Yarrowia lipolytica GPI10 – Note:Similar to GPI10 GPI mannosyltransferase 3 (Yarrowia lipolytica (strain CLIB 122 / E 150)) [YALI_ATCC20460_D001660.1]

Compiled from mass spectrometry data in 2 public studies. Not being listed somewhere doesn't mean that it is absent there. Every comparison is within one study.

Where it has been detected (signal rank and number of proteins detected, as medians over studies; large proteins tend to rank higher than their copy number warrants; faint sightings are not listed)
- cultured cells: #2500 of 4300 (2 studies, 2400 to 2600)

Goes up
- 29 h vs 8 h, in Yarrowia lipolytica W29 cells in a time-course culture: 1.6× (n=2)
- 50 h vs 8 h, in Yarrowia lipolytica W29 cells in a time-course culture: 1.5× (n=3)